== Cavia porcellus MAP4 (Microtubule-associated protein) [A0A286XGW9] ==

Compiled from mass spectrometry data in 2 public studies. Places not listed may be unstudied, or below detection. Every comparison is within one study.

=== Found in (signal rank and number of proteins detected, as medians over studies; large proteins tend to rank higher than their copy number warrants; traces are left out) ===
choroid: #45 of 6700 (1 study)
sclera: #73 of 6100 (1 study)
retina: #130 of 6600 (1 study)
cochlea: #670 of 1300 (1 study)